== Zea mays Pathogenesis-related protein 10 (LOC100280981) ==

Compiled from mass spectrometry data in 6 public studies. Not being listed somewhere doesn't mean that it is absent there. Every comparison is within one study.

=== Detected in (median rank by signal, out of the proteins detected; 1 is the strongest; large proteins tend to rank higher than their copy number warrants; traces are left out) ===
* root — #210 of 2200 (3 studies, 87 to 760)
* root (Zea mays with Herbaspirillum seropedicae) — #710 of 1000 (1 study)
* callus — #840 of 1400 (1 study)

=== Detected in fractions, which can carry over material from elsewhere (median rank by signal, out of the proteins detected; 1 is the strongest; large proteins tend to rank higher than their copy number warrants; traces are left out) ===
* root apoplast, apoplastic fluid — #150 of 1200 (1 study)

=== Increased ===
* callus induced from immature embryo (one month) vs immature embryo [callus induced in culture from immature zygotic embryos of maize Tuxpeño VS-535 vs immature zygotic embryos of maize Tuxpeño VS-535]: quantified only in Callus from immature (n=3)
* live vs autoclaved Andropogon inoculum, both under ambient moisture [roots of greenhouse-grown maize plants inoculated with Andropogon virginicus soil rhizobiota]: 3.4-fold (n=3)